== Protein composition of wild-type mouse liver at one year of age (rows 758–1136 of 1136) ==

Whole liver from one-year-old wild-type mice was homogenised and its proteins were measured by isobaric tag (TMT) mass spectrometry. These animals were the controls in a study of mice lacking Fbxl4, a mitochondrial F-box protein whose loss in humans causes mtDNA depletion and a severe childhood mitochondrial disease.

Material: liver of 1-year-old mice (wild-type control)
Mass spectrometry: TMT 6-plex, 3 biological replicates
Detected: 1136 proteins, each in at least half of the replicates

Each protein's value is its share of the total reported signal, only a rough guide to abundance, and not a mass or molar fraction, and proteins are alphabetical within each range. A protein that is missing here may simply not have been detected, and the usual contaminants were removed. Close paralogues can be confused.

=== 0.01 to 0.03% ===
A1cf – APOBEC1 complementation factor
Abat – 4-aminobutyrate aminotransferase, mitochondrial
Acbd3 – Golgi resident protein GCP60
Acly – ATP-citrate synthase
Acsf2 – Medium-chain acyl-CoA ligase ACSF2, mitochondrial
Acsl5 – Long-chain-fatty-acid--CoA ligase 5
Acyp1 – Acylphosphatase
Akap1 – A-kinase anchor protein 1, mitochondrial
Aldh3a2 – Fatty aldehyde dehydrogenase
Ambp – Protein AMBP
Ap1b1 – AP-1 complex subunit beta-1
Apoc3 – Apolipoprotein C-III
Apoh – Beta-2-glycoprotein 1
Arpc1b – Actin-related protein 2/3 complex subunit 1B
Atp5mg – ATP synthase F(0) complex subunit g, mitochondrial
Atp6v1f – V-type proton ATPase subunit F
Atp6v1g1 – V-type proton ATPase subunit G 1
Bag6 – Large proline-rich protein BAG6
Baiap2 – Brain-specific angiogenesis inhibitor 1-associated protein 2
Bsg – Basigin
Capza1 – F-actin-capping protein subunit alpha-1
Ccdc124 – Coiled-coil domain-containing protein 124
Cd2ap – CD2-associated protein
Cdc37 – Hsp90 co-chaperone Cdc37
Ces1 – Liver carboxylesterase 1
Ces1e – Carboxylesterase 1E
Chil3 – Chitinase-like protein 3
Chp1 – Calcineurin B homologous protein 1
Cnbp – Cellular nucleic acid-binding protein
Coro1c – Coronin-1C
Cox6a1 – Cytochrome c oxidase subunit 6A1, mitochondrial
Cs – Citrate synthase, mitochondrial
Ctsc – Dipeptidyl peptidase 1
Ctsl – Procathepsin L
Czib – CXXC motif containing zinc binding protein
Dbnl – Drebrin-like protein
Dbt – Lipoamide acyltransferase component of branched-chain alpha-keto acid dehydrogenase complex, mitochondrial
Ddi2 – Protein DDI1 homolog 2
Ddx46 – Probable ATP-dependent RNA helicase DDX46
Dhdh – Trans-1,2-dihydrobenzene-1,2-diol dehydrogenase
Dnaja3 – DnaJ homolog subfamily A member 3, mitochondrial
Dnajb4 – DnaJ homolog subfamily B member 4
Dnajc3 – DnaJ homolog subfamily C member 3
Dnm1l – Dynamin-1-like protein
Dpysl2 – Dihydropyrimidinase-related protein 2
Dsp – Desmoplakin
Echdc1 – Ethylmalonyl-CoA decarboxylase
Eif5 – Eukaryotic translation initiation factor 5
Eif5b – Eukaryotic translation initiation factor 5B
Eppk1 – Epiplakin
Eps8l2 – Epidermal growth factor receptor kinase substrate 8-like protein 2
Erc1 – ELKS/Rab6-interacting/CAST family member 1
Etf1 – Eukaryotic peptide chain release factor subunit 1
Ewsr1 – RNA-binding protein EWS
Fabp3 – Fatty acid-binding protein, heart
Fdps – Farnesyl pyrophosphate synthase
Flnb – Filamin-B
G3bp1 – Ras GTPase-activating protein-binding protein 1
Gck – Hexokinase-4
Gclc – Glutamate--cysteine ligase catalytic subunit
Gmfb – Glia maturation factor beta
Gns – N-acetylglucosamine-6-sulfatase
Gorasp2 – Golgi reassembly-stacking protein 2
Gpi – Glucose-6-phosphate isomerase
Grb2 – Growth factor receptor-bound protein 2
Gspt1 – Eukaryotic peptide chain release factor GTP-binding subunit ERF3A
Gusb – Beta-glucuronidase
H2-Ke2 – Protein H2-Ke2
Hspa2 – Heat shock-related 70 kDa protein 2
Htra2 – Serine protease HTRA2, mitochondrial
Idh2 – Isocitrate dehydrogenase [NADP], mitochondrial
Idi1 – Isopentenyl-diphosphate Delta-isomerase 1
Impa1 – Impa1 protein
Itih2 – Inter-alpha-trypsin inhibitor heavy chain H2
Itih4 – Inter alpha-trypsin inhibitor, heavy chain 4
Keg1 – Glycine N-acyltransferase-like protein Keg1
Kyat3 – Kynurenine--oxoglutarate transaminase 3
Lactb – Serine beta-lactamase-like protein LACTB, mitochondrial
Lgals3bp – Galectin-3-binding protein
Lgmn – Legumain
Lpp – Lipoma-preferred partner homolog
Lypla1 – Acyl-protein thioesterase 1
Lyrm4 – LYR motif-containing protein 4
Lyz2 – Lysozyme C-2
Lzic – Protein LZIC
Man2b1 – Lysosomal alpha-mannosidase
Marcks – Myristoylated alanine-rich C-kinase substrate
Mat2a – S-adenosylmethionine synthase isoform type-2
Mat2b – Methionine adenosyltransferase 2 subunit beta
Matr3 – Matrin-3
Mcrip2 – MAPK regulated corepressor interacting protein 2
Mettl26 – Methyltransferase-like 26
Mllt4 – Afadin
Mrpl50 – Large ribosomal subunit protein mL50
Mrps23 – Small ribosomal subunit protein mS23
Mtap – S-methyl-5'-thioadenosine phosphorylase
Mup1 – Major urinary protein 1
Mup20 – Major urinary protein 20
Mup5 – Major urinary protein 5
Mydgf – Myeloid-derived growth factor
Nap1l4 – Nucleosome assembly protein 1-like 4
Napg – Gamma-soluble NSF attachment protein
Ndufa8 – NADH dehydrogenase [ubiquinone] 1 alpha subcomplex subunit 8
Nhp2 – H/ACA ribonucleoprotein complex subunit 2
Nolc1 – Nucleolar and coiled-body phosphoprotein 1
Nono – Non-POU domain-containing octamer-binding protein
Nudcd2 – NudC domain-containing protein 2
Ola1 – Obg-like ATPase 1
Ostf1 – Osteoclast-stimulating factor 1
Pcbp2 – Poly(rC)-binding protein 2
Pcdh1 – Protein Pcdh1
Pdlim1 – PDZ and LIM domain protein 1
Pdlim5 – PDZ and LIM domain protein 5
Pea15 – Astrocytic phosphoprotein PEA-15
Pex14 – Peroxisomal membrane protein PEX14
Pfdn2 – Prefoldin subunit 2
Pgp – Glycerol-3-phosphate phosphatase
Pigr – Polymeric immunoglobulin receptor
Pir – Pirin
Plec – Plectin
Ppa2 – Inorganic pyrophosphatase 2, mitochondrial
Prdx4 – Peroxiredoxin-4
Prpf40a – Pre-mRNA-processing factor 40 homolog A
Psma4 – Proteasome subunit alpha type-4
Psmc2 – 26S protease regulatory subunit 7
Psmc5 – 26S proteasome regulatory subunit 8
Psmd11 – 26S proteasome non-ATPase regulatory subunit 11
Psmd14 – 26S proteasome non-ATPase regulatory subunit 14
Ptgr2 – Prostaglandin reductase 2
Pts – 6-pyruvoyl tetrahydrobiopterin synthase
Pxn – Paxillin
Q5EBG8 – Uncharacterized protein C1orf50 homolog
Rab2a – Ras-related protein Rab-2A
Rab5a – Ras-related protein Rab-5A
Raly – RNA-binding protein Raly
Rbm3 – Putative RNA-binding protein 3
Rbp4 – Retinol-binding protein 4
Rmdn1 – Regulator of microtubule dynamics protein 1
Rpe – Ribulose-phosphate 3-epimerase
Rpl10l – Large ribosomal subunit protein uL16-like
Rpl3 – Large ribosomal subunit protein uL3
Rpl30 – Large ribosomal subunit protein eL30
Rpl32 – Large ribosomal subunit protein eL32
Rpl35 – Large ribosomal subunit protein uL29
Rpl36 – Large ribosomal subunit protein eL36
Rplp1 – Large ribosomal subunit protein P1
Rps20 – Small ribosomal subunit protein uS10
Rps4x – Small ribosomal subunit protein eS4
Rwdd1 – RWD domain-containing protein 1
Safb – Scaffold attachment factor B1
Scly – Selenocysteine lyase
Scrn3 – Secernin-3
Sec14l2 – SEC14-like protein 2
Sec16a – Protein transport protein Sec16A
Selenbp2 – Selenium-binding protein 2
Sept7 – Septin-7
Septin2 – Septin-2
Serpina6 – Corticosteroid-binding globulin
Shmt2 – Serine hydroxymethyltransferase, mitochondrial
Slc25a5 – ADP/ATP translocase 2
Snrpa1 – U2 small nuclear ribonucleoprotein A'
Sntb1 – Beta-1-syntrophin
Snu13 – NHP2-like protein 1
Son – Protein SON
Srrm2 – Serine/arginine repetitive matrix protein 2
Srsf9 – Serine/arginine-rich splicing factor 9
Ssb – Lupus La protein homolog
Ssbp1 – Single-stranded DNA-binding protein, mitochondrial
Strap – Serine-threonine kinase receptor-associated protein
Syap1 – Synapse-associated protein 1
Tagln – Transgelin
Tbcb – Tubulin-folding cofactor B
Thyn1 – Thymocyte nuclear protein 1
Timm13 – Mitochondrial import inner membrane translocase subunit Tim13
Tnxb – Protein Tnxb
Tom1 – Target of Myb protein 1
Tpd52 – Tumor protein D52
Tpd52l2 – Tumor protein D54
Tpr – Nuclear pore complex-associated intranuclear coiled-coil protein TPR
Tra2b – Transformer-2 protein homolog beta
Trim28 – Transcription intermediary factor 1-beta
Trmt112 – Multifunctional methyltransferase subunit TRM112-like protein
Ttpa – Alpha-tocopherol transfer protein
Uba1 – Ubiquitin-like modifier-activating enzyme 1
Ubap2l – Ubiquitin-associated protein 2-like
Ubxn1 – UBX domain-containing protein 1
Uqcr10 – Cytochrome b-c1 complex subunit 9
Urah – 5-hydroxyisourate hydrolase
Usp5 – Ubiquitin carboxyl-terminal hydrolase 5
Washc2 – WASH complex subunit 2
Wbp2 – WW domain-binding protein 2
Yap1 – Yorkie homolog
Ywhab – 14-3-3 protein beta/alpha

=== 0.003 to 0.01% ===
Aamdc – Mth938 domain-containing protein
Acss2 – Acetyl-coenzyme A synthetase, cytoplasmic
Acss3 – Acyl-CoA synthetase short-chain family member 3, mitochondrial
Acta1 – Actin, alpha skeletal muscle
Actn1 – Alpha actinin 1a
Agmat – Guanidino acid hydrolase, mitochondrial
Ak4 – Adenylate kinase 4, mitochondrial
Akap12 – A-kinase anchor protein 12
Anxa11 – Annexin A11
Arfgap1 – ADP-ribosylation factor GTPase-activating protein 1
Arhgef12 – Rho guanine nucleotide exchange factor 12
Arl3 – ADP-ribosylation factor-like protein 3
As3mt – Arsenite methyltransferase
Atic – Bifunctional purine biosynthesis protein ATIC
Atxn2l – Ataxin-2-like protein
Basp1 – Brain acid soluble protein 1
Bckdha – 2-oxoisovalerate dehydrogenase subunit alpha, mitochondrial
Bdh1 – D-beta-hydroxybutyrate dehydrogenase, mitochondrial
Bgn – Biglycan
Bin1 – Bin1 protein
C8g – Complement component 8, gamma subunit
Capza2 – F-actin-capping protein subunit alpha-2
Casp7 – Caspase-7
Cct7 – T-complex protein 1 subunit eta
Cdc5l – Cell division cycle 5-like protein
Cdca2 – Cell division cycle-associated protein 2
Cdo1 – Cysteine dioxygenase type 1
Chmp5 – Charged multivesicular body protein 5
Ckb – Creatine kinase B-type
Ckm – Creatine kinase M-type
Clpx – ATP-dependent Clp protease ATP-binding subunit clpX-like, mitochondrial
Coa6 – Cytochrome c oxidase assembly factor 6 homolog
Coq8a – Atypical kinase COQ8A, mitochondrial
Cotl1 – Coactosin-like protein
Cpt2 – Carnitine O-palmitoyltransferase 2, mitochondrial
Csrp3 – Cysteine and glycine-rich protein 3
Ctage5 – Cutaneous T-cell lymphoma-associated antigen 5 homolog
Ctnnd1 – Catenin delta-1
Ctsa – Lysosomal protective protein
Cyb5b – Cytochrome b5 type B
Dcps – m7GpppX diphosphatase
Ddx17 – Probable ATP-dependent RNA helicase DDX17
Dnpep – Aspartyl aminopeptidase
Dpp7 – Dipeptidyl peptidase 2
Dpyd – Dihydropyrimidine dehydrogenase [NADP(+)]
Dtx3l – E3 ubiquitin-protein ligase DTX3L
Dusp3 – Dual-specificity protein phosphatase 3
Eef1a2 – Elongation factor 1-alpha 2
Eif2s1 – Eukaryotic translation initiation factor 2 subunit 1
Eif3f – Eukaryotic translation initiation factor 3 subunit F
Eif3g – Eukaryotic translation initiation factor 3 subunit G
Emc7 – Endoplasmic reticulum membrane protein complex subunit 7
Endog – Endonuclease G, mitochondrial
Eno2 – Gamma-enolase
Eprs1 – Bifunctional glutamate/proline--tRNA ligase
Etnppl – Ethanolamine-phosphate phospho-lyase
Fip1l1 – Pre-mRNA 3'-end-processing factor FIP1
Fubp1 – Far upstream element-binding protein 1
Gapdhs – Glyceraldehyde-3-phosphate dehydrogenase, testis-specific
Gbe1 – 1,4-alpha-glucan-branching enzyme
Gcdh – Glutaryl-CoA dehydrogenase, mitochondrial
Gls2 – Glutaminase liver isoform, mitochondrial
Gm10073 – Uncharacterized protein
Gm4952 – Glycine N-acyltransferase-like protein
Gm6900
Golga2 – Golgin subfamily A member 2
Gopc – Golgi-associated PDZ and coiled-coil motif-containing protein
Gss – Glutathione synthetase
Gstm3 – Glutathione S-transferase Mu 3
Gstt3 – Glutathione S-transferase theta-3
Habp4 – Intracellular hyaluronan-binding protein 4
Hax1 – HCLS1-associated protein X-1
Hdgfl2 – Hepatoma-derived growth factor-related protein 2
Hmga1 – High mobility group protein HMG-I/HMG-Y
Hmgcs1 – Hydroxymethylglutaryl-CoA synthase, cytoplasmic
Hmgn2 – Hmgn2 protein
Hnrnpr – Heterogeneous nuclear ribonucleoprotein R
Hsdl2 – Hydroxysteroid dehydrogenase-like protein 2
Hspa1l – Heat shock 70 kDa protein 1-like
Igbp1 – Immunoglobulin-binding protein 1
Ighg1 – Ig gamma-1 chain C region, membrane-bound form
Kyat1 – Kynurenine--oxoglutarate transaminase 1
Larp4 – La-related protein 4
Lgals3 – Galectin-3
Lmo7 – Protein Lmo7
Mapt – Microtubule-associated protein tau
Mb – Myoglobin
Mpp1 – 55 kDa erythrocyte membrane protein
Mpst – 3-mercaptopyruvate sulfurtransferase
Msn – Moesin
Mug1 – Murinoglobulin-1
Mup10 – Major urinary protein 8
Mvd – Diphosphomevalonate decarboxylase
Nap1l1 – Nucleosome assembly protein 1-like 1
Ndrg2 – Protein NDRG2
Ndufa12 – NADH dehydrogenase [ubiquinone] 1 alpha subcomplex subunit 12
Ndufv3 – NADH dehydrogenase [ubiquinone] flavoprotein 3, mitochondrial
Necap1 – Adaptin ear-binding coat-associated protein 1
Nedd4 – E3 ubiquitin-protein ligase NEDD4
Nherf2 – Na(+)/H(+) exchange regulatory cofactor NHE-RF2
Npc2 – NPC intracellular cholesterol transporter 2
Numa1 – Nuclear mitotic apparatus protein 1
Ogdh – 2-oxoglutarate dehydrogenase complex component E1
Os9 – Protein OS-9
Osbp – Oxysterol-binding protein 1
Oxr1 – Oxidation resistance protein 1
Oxsr1 – Serine/threonine-protein kinase OSR1
Pacsin3 – Protein kinase C and casein kinase II substrate protein 3
Palmd – Palmdelphin
Pccb – Propionyl-CoA carboxylase beta chain, mitochondrial
Pck1 – Phosphoenolpyruvate carboxykinase, cytosolic [GTP]
Pdia5 – Protein disulfide-isomerase A5
Pin4 – Peptidyl-prolyl cis-trans isomerase NIMA-interacting 4
Pm20d1 – N-fatty-acyl-amino acid synthase/hydrolase PM20D1
Pon1 – Serum paraoxonase/arylesterase 1
Ppid – Peptidyl-prolyl cis-trans isomerase D
Ppp1cc – Serine/threonine-protein phosphatase PP1-gamma catalytic subunit
Ppp4r2 – Serine/threonine-protein phosphatase 4 regulatory subunit 2
Prps1l3 – Ribose-phosphate pyrophosphokinase
Prrc2a – Protein PRRC2A
Psmb2 – Proteasome subunit beta type-2
Psmd2 – 26S proteasome non-ATPase regulatory subunit 2
Purb – Transcriptional regulator protein Pur-beta
Pym1 – Partner of Y14 and mago
Q9D7E4 – UPF0449 protein C19orf25 homolog
Ranbp2 – E3 SUMO-protein ligase RanBP2
Ranbp3 – Ran-binding protein 3
Rbbp4 – Histone-binding protein RBBP4
Rbm17 – Splicing factor 45
Rbm39 – RNA-binding protein 39
Rpl28 – Large ribosomal subunit protein eL28
Rprd1b – Regulation of nuclear pre-mRNA domain-containing protein 1B
Rps17 – Small ribosomal subunit protein eS17
S100a13 – Protein S100-A13
Sart1 – U4/U6.U5 tri-snRNP-associated protein 1
Septin11 – Septin-11
Serpina1b – Alpha-1-antitrypsin 1-2
Sf3b1 – Splicing factor 3B subunit 1
Siae – Sialate O-acetylesterase
Snap47 – Synaptosomal-associated protein 47
Snrpb – Small nuclear ribonucleoprotein-associated protein B
Snx1 – Sorting nexin 1
Spag9 – C-Jun-amino-terminal kinase-interacting protein 4
Srrt – Serrate RNA effector molecule homolog
Srsf10 – Serine/arginine-rich-splicing factor 10
Stx7 – Syntaxin 7
Sugt1 – Protein SGT1 homolog
Taf15 – Protein Taf15
Taok3 – Serine/threonine-protein kinase TAO3
Tollip – Toll-interacting protein
Tor1aip1 – Torsin-1A-interacting protein 1
Tpmt – Thiopurine S-methyltransferase
Tubb2b – Tubulin beta-2B chain
Ube2g1 – Ubiquitin-conjugating enzyme E2 G1
Ubfd1 – Ubiquitin domain-containing protein UBFD1
Vapb – Vesicle-associated membrane protein-associated protein B
Vdac3 – Voltage-dependent anion-selective channel protein 3
Wdr1 – WD repeat-containing protein 1
Ywhaq – 14-3-3 protein theta
Zc3h18 – RIKEN cDNA 5830416A07, isoform CRA_c

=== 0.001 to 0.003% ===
Acyp2 – Acylphosphatase-2
Ahnak2 – Protein Ahnak2
Bclaf1 – Bcl-2-associated transcription factor 1
Carhsp1 – Calcium-regulated heat stable protein 1
Cenpv – Centromere protein V
Clmn – Calmin
Dync1i2 – Cytoplasmic dynein 1 intermediate chain 2
Gnb4 – Guanine nucleotide-binding protein subunit beta-4
Hba – Hemoglobin subunit alpha
Htatsf1 – 17S U2 SnRNP complex component HTATSF1
Kif5b – Kinesin-1 heavy chain
Myl12a – Myosin, light chain 12A, regulatory, non-sarcomeric
Mylk – Myosin light chain kinase, smooth muscle
Ndufb4 – NADH dehydrogenase [ubiquinone] 1 beta subcomplex subunit 4
Phpt1 – 14 kDa phosphohistidine phosphatase
Pipox – Peroxisomal sarcosine oxidase
Prrc2c – Protein PRRC2C
Rad23a – UV excision repair protein RAD23 homolog A
Serpina1e – Alpha-1-antitrypsin 1-5
Stmn1 – Stathmin
Tmod2 – Tropomodulin-2
Ybx3 – Y-box-binding protein 3
Zbed5 – SCAN domain containing 3

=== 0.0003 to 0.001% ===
Arf3 – ADP-ribosylation factor 3
Cdc42ep4 – Cdc42 effector protein 4
Spta1 – Spectrin alpha chain, erythrocytic 1